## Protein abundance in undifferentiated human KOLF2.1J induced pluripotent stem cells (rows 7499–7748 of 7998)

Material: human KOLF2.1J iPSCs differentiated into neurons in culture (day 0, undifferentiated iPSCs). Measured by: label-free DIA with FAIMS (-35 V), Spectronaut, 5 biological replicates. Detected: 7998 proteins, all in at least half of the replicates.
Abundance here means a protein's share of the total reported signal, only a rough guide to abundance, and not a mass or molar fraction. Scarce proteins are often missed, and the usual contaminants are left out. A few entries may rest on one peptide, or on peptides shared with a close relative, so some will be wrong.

| symbol | protein name | abundance (ppm) | seen in |
| --- | --- | --- | --- |
| ITPRID2 | Protein ITPRID2 | 3 | 4/5 |
| MLLT10 | Protein AF-10 | 3 | 5/5 |
| POLM | DNA-directed DNA/RNA polymerase mu | 3 | 4/5 |
| ISL2 | Insulin gene enhancer protein ISL-2 | 3 | 3/5 |
| INPP5K | Inositol polyphosphate 5-phosphatase K | 3 | 5/5 |
| SIX5 | Homeobox protein SIX5 | 3 | 5/5 |
| CLIC6/CLIC5 | Chloride intracellular channel protein 6 | 3 | 4/5 |
| ZKSCAN8 | Zinc finger protein with KRAB and SCAN domains 8 | 3 | 5/5 |
| ZBTB46 | Zinc finger and BTB domain-containing protein 46 | 3 | 5/5 |
| ZNF302 | Zinc finger protein 302 | 3 | 4/5 |
| LCOR | Ligand-dependent corepressor | 3 | 5/5 |
| TSHZ3 | Teashirt homolog 3 | 3 | 5/5 |
| CCNJ | Cyclin-J | 3 | 4/5 |
| DES | Desmin | 3 | 3/5 |
| CGGBP1 | CGG triplet repeat-binding protein 1 | 2.9 | 4/5 |
| PPP3CC | Serine/threonine-protein phosphatase 2B catalytic subunit gamma isoform | 2.9 | 5/5 |
| SH3BP5 | SH3 domain-binding protein 5 | 2.9 | 4/5 |
| HACE1 | E3 ubiquitin-protein ligase HACE1 | 2.9 | 5/5 |
| ATF6B | Cyclic AMP-dependent transcription factor ATF-6 beta | 2.9 | 4/5 |
| FAM114A1 | Protein NOXP20 | 2.9 | 5/5 |
| LZTS3 | Leucine zipper putative tumor suppressor 3 | 2.9 | 5/5 |
| RPS6KA6 | Ribosomal protein S6 kinase alpha-6 | 2.9 | 5/5 |
| ZNF718 | Zinc finger protein 718 | 2.9 | 5/5 |
| ARL6IP4 |  | 2.9 | 5/5 |
| RASA4B/RASA4 | Ras GTPase-activating protein 4B | 2.9 | 4/5 |
| CDH4 | Cadherin-4 | 2.9 | 5/5 |
| CRCP | DNA-directed RNA polymerase III subunit RPC9 | 2.9 | 5/5 |
| TMEM63B | Mechanosensitive cation channel TMEM63B | 2.9 | 4/5 |
| H1-0 | Histone H1.0 | 2.9 | 3/5 |
| ZMAT5 | Zinc finger matrin-type protein 5 | 2.9 | 5/5 |
| ULBP3 | UL16-binding protein 3 | 2.9 | 5/5 |
| SIL1 | Nucleotide exchange factor SIL1 | 2.8 | 4/5 |
| TRAK1 | Trafficking kinesin-binding protein 1 | 2.8 | 4/5 |
| SCUBE1 | Signal peptide, CUB and EGF-like domain-containing protein 1 | 2.8 | 5/5 |
| ZNF655 | Zinc finger protein 655 | 2.8 | 5/5 |
| VHL | von Hippel-Lindau disease tumor suppressor | 2.8 | 4/5 |
| LPCAT2 | Lysophosphatidylcholine acyltransferase 2 | 2.8 | 5/5 |
| SCARB1 | Scavenger receptor class B member 1 | 2.8 | 4/5 |
| SETDB2 | Histone-lysine N-methyltransferase SETDB2 | 2.8 | 5/5 |
| THEM6 | Protein THEM6 | 2.8 | 4/5 |
| RAMACL/RAMAC | RNA guanine-N7 methyltransferase-activating subunit-like protein | 2.8 | 4/5 |
| NDRG4 | NDRG family member 4 | 2.8 | 5/5 |
| FOXK1 | Forkhead box protein K1 | 2.8 | 4/5 |
| MACIR | Macrophage immunometabolism regulator | 2.8 | 4/5 |
| ARHGAP42 | Rho GTPase-activating protein 42 | 2.8 | 5/5 |
| ANKIB1 | Ankyrin repeat and IBR domain-containing protein 1 | 2.8 | 5/5 |
| SEPTIN4 | Septin-4 | 2.8 | 4/5 |
| MPPED2 | Metallophosphoesterase MPPED2 | 2.8 | 4/5 |
| TUB | Tubby protein homolog | 2.8 | 4/5 |
| CBX4 | E3 SUMO-protein ligase CBX4 | 2.8 | 4/5 |
| ZNF490 | Zinc finger protein 490 | 2.8 | 3/5 |
| TATDN2 | 3'-5' RNA nuclease TATDN2 | 2.8 | 5/5 |
| TAPT1 | Transmembrane anterior posterior transformation protein 1 homolog | 2.7 | 5/5 |
| OGFRL1 | Opioid growth factor receptor-like protein 1 | 2.7 | 5/5 |
| ZNF654 | Zinc finger protein 654 | 2.7 | 5/5 |
| RBM18 | Probable RNA-binding protein 18 | 2.7 | 5/5 |
| ZNF274 | Neurotrophin receptor-interacting factor homolog | 2.7 | 5/5 |
| TTLL5 | Tubulin polyglutamylase TTLL5 | 2.7 | 5/5 |
| FAM118A | Protein FAM118A | 2.7 | 5/5 |
| FHOD3 | FH1/FH2 domain-containing protein 3 | 2.7 | 5/5 |
| HSD17B8 | (3R)-3-hydroxyacyl-CoA dehydrogenase | 2.7 | 5/5 |
| KIF26A | Kinesin-like protein KIF26A | 2.7 | 5/5 |
| GNPDA2 | Glucosamine-6-phosphate deaminase 2 | 2.7 | 3/5 |
| ACAD11 | Acyl-CoA dehydrogenase family member 11 | 2.7 | 5/5 |
| OSBPL7 | Oxysterol-binding protein-related protein 7 | 2.7 | 5/5 |
| EEIG2 | EEIG family member 2 | 2.7 | 3/5 |
| PIK3CA | Phosphatidylinositol 4,5-bisphosphate 3-kinase catalytic subunit alpha isoform | 2.7 | 5/5 |
| MTMR3 | Phosphatidylinositol-3,5-bisphosphate 3-phosphatase MTMR3 | 2.7 | 5/5 |
| SHARPIN | Sharpin | 2.7 | 5/5 |
| ATP6V0C | V-type proton ATPase proteolipid subunit | 2.7 | 4/5 |
| DIAPH2 | Protein diaphanous homolog 2 | 2.7 | 5/5 |
| CLCN6 | H(+)/Cl(-) exchange transporter 6 | 2.7 | 5/5 |
| ENTR1 | Endosome-associated-trafficking regulator 1 | 2.7 | 5/5 |
| RNF150 | RING finger protein 150 | 2.7 | 5/5 |
| CERS6 | Ceramide synthase 6 | 2.7 | 5/5 |
| RAI1 | Retinoic acid-induced protein 1 | 2.7 | 4/5 |
| RCBTB2 | RCC1 and BTB domain-containing protein 2 | 2.7 | 3/5 |
| CCDC186 | Coiled-coil domain-containing protein 186 | 2.6 | 5/5 |
| ESRRG | Estrogen-related receptor gamma | 2.6 | 5/5 |
| HEXD | Hexosaminidase D | 2.6 | 5/5 |
| ANKRD35 | Ankyrin repeat domain-containing protein 35 | 2.6 | 5/5 |
| PHACTR1 | Phosphatase and actin regulator 1 | 2.6 | 5/5 |
| LDHD | Probable D-lactate dehydrogenase, mitochondrial | 2.6 | 5/5 |
| PGAP1 | GPI inositol-deacylase | 2.6 | 5/5 |
| MT-ND1 | NADH-ubiquinone oxidoreductase chain 1 | 2.6 | 3/5 |
| LAMC2 | Laminin subunit gamma-2 | 2.6 | 5/5 |
| BTBD17 | BTB/POZ domain-containing protein 17 | 2.6 | 5/5 |
| PFDN5 | Prefoldin subunit 5 | 2.6 | 4/5 |
| PHYH | Phytanoyl-CoA dioxygenase, peroxisomal | 2.6 | 5/5 |
| ZNF672 | Zinc finger protein 672 | 2.6 | 4/5 |
| ZNF107 | Zinc finger protein 107 | 2.6 | 5/5 |
| ASAP1 | Arf-GAP with SH3 domain, ANK repeat and PH domain-containing protein 1 | 2.6 | 5/5 |
| AMOTL2 | Angiomotin-like protein 2 | 2.6 | 5/5 |
| ANKRD13A | Ankyrin repeat domain-containing protein 13A | 2.6 | 5/5 |
| SOX15 | Transcription factor SOX-15 | 2.6 | 4/5 |
| HINT1 | Adenosine 5'-monophosphoramidase HINT1 | 2.6 | 4/5 |
| GPD1L | Glycerol-3-phosphate dehydrogenase 1-like protein | 2.6 | 5/5 |
| AFF1 | AF4/FMR2 family member 1 | 2.6 | 5/5 |
| SPATA2 | Spermatogenesis-associated protein 2 | 2.6 | 5/5 |
| CEP250 | Centrosome-associated protein CEP250 | 2.6 | 5/5 |
| ZCCHC7 | Zinc finger CCHC domain-containing protein 7 | 2.6 | 3/5 |
| CBARP | Voltage-dependent calcium channel beta subunit-associated regulatory protein | 2.6 | 4/5 |
| AFG1L | AFG1-like ATPase | 2.6 | 5/5 |
| DPP8 | Dipeptidyl peptidase 8 | 2.6 | 5/5 |
| RNASEL | 2-5A-dependent ribonuclease | 2.6 | 5/5 |
| STXBP5 | Syntaxin-binding protein 5 | 2.6 | 5/5 |
| C1orf43 | Protein C1orf43 | 2.5 | 4/5 |
| STRIP2 | Striatin-interacting protein 2 | 2.5 | 5/5 |
| TROAP | Tastin | 2.5 | 5/5 |
| ZNF426 | Zinc finger protein 426 | 2.5 | 5/5 |
| PPM1L | Protein phosphatase 1L | 2.5 | 5/5 |
| CREBZF | CREB/ATF bZIP transcription factor | 2.5 | 5/5 |
| MTRF1L | Peptide chain release factor 1-like, mitochondrial | 2.5 | 5/5 |
| MED22 | Mediator of RNA polymerase II transcription subunit 22 | 2.5 | 4/5 |
| NEGR1 | Neuronal growth regulator 1 | 2.5 | 4/5 |
| SYNJ1 | Synaptojanin-1 | 2.5 | 5/5 |
| BEND5 | BEN domain-containing protein 5 | 2.5 | 5/5 |
| MCF2L | Guanine nucleotide exchange factor DBS | 2.5 | 5/5 |
| LGI2 | Leucine-rich repeat LGI family member 2 | 2.5 | 5/5 |
| RINL | Ras and Rab interactor-like protein | 2.5 | 5/5 |
| GREB1 | Protein GREB1 | 2.5 | 4/5 |
| SENP7 | Sentrin-specific protease 7 | 2.5 | 5/5 |
| DCUN1D4 | DCN1-like protein 4 | 2.5 | 5/5 |
| SLC38A4 | Sodium-coupled neutral amino acid transporter 4 | 2.5 | 5/5 |
| ZNF664 | Zinc finger protein 664 | 2.5 | 5/5 |
| SNX11 | Sorting nexin-11 | 2.5 | 4/5 |
| ANGEL1 | Protein angel homolog 1 | 2.5 | 5/5 |
| ERG28 | Ergosterol biosynthetic protein 28 homolog | 2.5 | 3/5 |
| FBXL16 | F-box/LRR-repeat protein 16 | 2.5 | 4/5 |
| POMT2 | Protein O-mannosyl-transferase 2 | 2.5 | 4/5 |
| ABITRAM | Protein Abitram | 2.5 | 4/5 |
| BSN | Protein bassoon | 2.4 | 4/5 |
| PLCL1 | Inactive phospholipase C-like protein 1 | 2.4 | 5/5 |
| SLC25A19 | Mitochondrial thiamine pyrophosphate carrier | 2.4 | 4/5 |
| TNRC6A | Trinucleotide repeat-containing gene 6A protein | 2.4 | 5/5 |
| KIAA1586 | E3 SUMO-protein ligase KIAA1586 | 2.4 | 4/5 |
| PHF1 | PHD finger protein 1 | 2.4 | 5/5 |
| FZD3 | Frizzled-3 | 2.4 | 5/5 |
| GRM2 | Metabotropic glutamate receptor 2 | 2.4 | 5/5 |
| RAB32 | Ras-related protein Rab-32 | 2.4 | 4/5 |
| MX1 | Interferon-induced GTP-binding protein Mx1 | 2.4 | 5/5 |
| ZNF518B | Zinc finger protein 518B | 2.4 | 5/5 |
| ADCY9 | Adenylate cyclase type 9 | 2.4 | 5/5 |
| KIF19 | Kinesin-like protein KIF19 | 2.4 | 3/5 |
| ZNF852/ZKSCAN7 | Zinc finger protein 852 | 2.4 | 5/5 |
| OBSCN | Obscurin | 2.4 | 4/5 |
| ETS1 | Protein C-ets-1 | 2.3 | 3/5 |
| SNX29 | Sorting nexin-29 | 2.3 | 5/5 |
| FAM241B | Protein FAM241B | 2.3 | 3/5 |
| CAMLG | Guided entry of tail-anchored proteins factor CAMLG | 2.3 | 3/5 |
| NDUFV3 | NADH dehydrogenase [ubiquinone] flavoprotein 3, mitochondrial | 2.3 | 4/5 |
| RBMS3 | RNA-binding motif, single-stranded-interacting protein 3 | 2.3 | 4/5 |
| ZBTB34 | Zinc finger and BTB domain-containing protein 34 | 2.3 | 4/5 |
| PTPRE | Receptor-type tyrosine-protein phosphatase epsilon | 2.3 | 3/5 |
| TMEFF1 | Tomoregulin-1 | 2.3 | 3/5 |
| SIRT2 | NAD-dependent protein deacetylase sirtuin-2 | 2.3 | 4/5 |
| TRPM4 | Transient receptor potential cation channel subfamily M member 4 | 2.3 | 5/5 |
| SNX13 | Sorting nexin-13 | 2.3 | 5/5 |
| SLC25A20 | Mitochondrial carnitine/acylcarnitine carrier protein | 2.3 | 4/5 |
| CBR4 | 3-oxoacyl-[acyl-carrier-protein] reductase | 2.3 | 5/5 |
| GAS2L3 | GAS2-like protein 3 | 2.3 | 5/5 |
| DCAF10 | DDB1- and CUL4-associated factor 10 | 2.3 | 3/5 |
| HID1 | Protein HID1 | 2.3 | 5/5 |
| TET3 | Methylcytosine dioxygenase TET3 | 2.3 | 4/5 |
| ADAM22 | Disintegrin and metalloproteinase domain-containing protein 22 | 2.3 | 5/5 |
| PCLO | Protein piccolo | 2.3 | 3/5 |
| ZKSCAN1 | Zinc finger protein with KRAB and SCAN domains 1 | 2.3 | 4/5 |
| ZBTB8A | Zinc finger and BTB domain-containing protein 8A | 2.3 | 5/5 |
| ZNF865 | Zinc finger protein 865 | 2.3 | 3/5 |
| GDF3 | Growth/differentiation factor 3 | 2.2 | 5/5 |
| CLOCK | Circadian locomoter output cycles protein kaput | 2.2 | 4/5 |
| BCORL1 | BCL-6 corepressor-like protein 1 | 2.2 | 5/5 |
| RPS23 | Small ribosomal subunit protein uS12 | 2.2 | 5/5 |
| TSPAN18 | Tetraspanin-18 | 2.2 | 3/5 |
| ZC3H12A | Endoribonuclease ZC3H12A | 2.2 | 5/5 |
| PDE2A | cGMP-dependent 3',5'-cyclic phosphodiesterase | 2.2 | 3/5 |
| PPP1R12B | Protein phosphatase 1 regulatory subunit 12B | 2.2 | 5/5 |
| HIP1R | Huntingtin-interacting protein 1-related protein | 2.2 | 5/5 |
| NRG1 | Pro-neuregulin-1, membrane-bound isoform | 2.2 | 5/5 |
| IBTK | Inhibitor of Bruton tyrosine kinase | 2.2 | 5/5 |
| AJM1 | Apical junction component 1 homolog | 2.2 | 3/5 |
| SMIM8 | Small integral membrane protein 8 | 2.2 | 3/5 |
| VLDLR | Very low-density lipoprotein receptor | 2.2 | 3/5 |
| FIGN | Fidgetin | 2.2 | 5/5 |
| USP35 | Ubiquitin carboxyl-terminal hydrolase 35 | 2.2 | 5/5 |
| LARGE1 | Xylosyl- and glucuronyltransferase LARGE1 | 2.2 | 5/5 |
| SDK2 | Protein sidekick-2 | 2.1 | 5/5 |
| GALNT11 | Polypeptide N-acetylgalactosaminyltransferase 11 | 2.1 | 4/5 |
| ZNF329 | Zinc finger protein 329 | 2.1 | 4/5 |
| CSRNP2 | Cysteine/serine-rich nuclear protein 2 | 2.1 | 4/5 |
| COL2A1 | Collagen alpha-1(II) chain | 2.1 | 4/5 |
| HAUS8 | HAUS augmin-like complex subunit 8 | 2.1 | 3/5 |
| HS6ST2 | Heparan-sulfate 6-O-sulfotransferase 2 | 2.1 | 3/5 |
| SGSM3 | Small G protein signaling modulator 3 | 2.1 | 4/5 |
| PGBD1 | PiggyBac transposable element-derived protein 1 | 2.1 | 3/5 |
| IFT57 | Intraflagellar transport protein 57 homolog | 2.1 | 5/5 |
| NAGPA | N-acetylglucosamine-1-phosphodiester alpha-N-acetylglucosaminidase | 2.1 | 5/5 |
| VPS54 | Vacuolar protein sorting-associated protein 54 | 2.1 | 4/5 |
| DIPK1B | Divergent protein kinase domain 1B | 2.1 | 3/5 |
| ARFIP2 | Arfaptin-2 | 2.1 | 3/5 |
| SYN3 | Synapsin-3 | 2.1 | 4/5 |
| MARK4 | MAP/microtubule affinity-regulating kinase 4 | 2.1 | 4/5 |
| GPATCH11 | G patch domain-containing protein 11 | 2 | 4/5 |
| SIK2 | Serine/threonine-protein kinase SIK2 | 2 | 4/5 |
| RGPD1/RGPD2 | RANBP2-like and GRIP domain-containing protein 1 | 2 | 3/5 |
| ZNF660 | Zinc finger protein 660 | 2 | 4/5 |
| SOX2 | Transcription factor SOX-2 | 2 | 3/5 |
| SLC43A2 | Large neutral amino acids transporter small subunit 4 | 2 | 4/5 |
| CCDC82 | Coiled-coil domain-containing protein 82 | 2 | 5/5 |
| ZNF829 | Zinc finger protein 829 | 2 | 4/5 |
| CLMP | CXADR-like membrane protein | 2 | 4/5 |
| NSG2 | Neuronal vesicle trafficking-associated protein 2 | 2 | 3/5 |
| CDC25B | M-phase inducer phosphatase 2 | 2 | 4/5 |
| UNC13A | Protein unc-13 homolog A | 2 | 3/5 |
| PCDHAC2 | Protocadherin alpha-C2 | 2 | 3/5 |
| ATRNL1 | Attractin-like protein 1 | 2 | 3/5 |
| MATK | Megakaryocyte-associated tyrosine-protein kinase | 2 | 4/5 |
| SERAC1 | Protein SERAC1 | 2 | 5/5 |
| SLC36A4 | Neutral amino acid uniporter 4 | 2 | 5/5 |
| GNG8 | Guanine nucleotide-binding protein G(I)/G(S)/G(O) subunit gamma-8 | 2 | 4/5 |
| KLHL36 | Kelch-like protein 36 | 2 | 5/5 |
| ARPC5 | Actin-related protein 2/3 complex subunit 5 | 2 | 4/5 |
| NRXN2 | Neurexin-2 | 1.9 | 4/5 |
| CEP63 | Centrosomal protein of 63 kDa | 1.9 | 4/5 |
| BBOX1 | Gamma-butyrobetaine dioxygenase | 1.9 | 4/5 |
| NAP1L3 | Nucleosome assembly protein 1-like 3 | 1.9 | 5/5 |
| PLEKHH1 | Pleckstrin homology domain-containing family H member 1 | 1.9 | 5/5 |
| GRIA4 | Glutamate receptor 4 | 1.9 | 5/5 |
| PCDH8 | Protocadherin-8 | 1.9 | 3/5 |
| DFFB | DNA fragmentation factor subunit beta | 1.9 | 4/5 |
| CCNDBP1 | Cyclin-D1-binding protein 1 | 1.9 | 5/5 |
| RET | Proto-oncogene tyrosine-protein kinase receptor Ret | 1.9 | 5/5 |
| SLC27A6 | Long-chain fatty acid transport protein 6 | 1.9 | 5/5 |
| TOMM40L | Mitochondrial import receptor subunit TOM40B | 1.9 | 3/5 |
| CDA | Cytidine deaminase | 1.9 | 3/5 |
| ARHGAP33 | Rho GTPase-activating protein 33 | 1.9 | 4/5 |
| FUT11 | GDP-fucose protein O-fucosyltransferase 4 | 1.9 | 3/5 |
| DGKE | Diacylglycerol kinase epsilon | 1.9 | 5/5 |
| STARD10 | START domain-containing protein 10 | 1.9 | 3/5 |
| SEMA4G | Semaphorin-4G | 1.9 | 3/5 |
| NCOA7 | Nuclear receptor coactivator 7 | 1.9 | 4/5 |
| CRYBB1 | Beta-crystallin B1 | 1.9 | 5/5 |
| CADPS | Calcium-dependent secretion activator 1 | 1.9 | 5/5 |
| TRMT61B | tRNA (adenine(58)-N(1))-methyltransferase, mitochondrial | 1.8 | 3/5 |
| ADGRL3 | Adhesion G protein-coupled receptor L3 | 1.8 | 4/5 |
| MARF1 | Meiosis regulator and mRNA stability factor 1 | 1.8 | 3/5 |
| LTBP4 | Latent-transforming growth factor beta-binding protein 4 | 1.8 | 5/5 |
| SEC22A | Vesicle-trafficking protein SEC22a | 1.8 | 4/5 |
| RNF8 | E3 ubiquitin-protein ligase RNF8 | 1.8 | 4/5 |
| TBC1D31 | TBC1 domain family member 31 | 1.8 | 4/5 |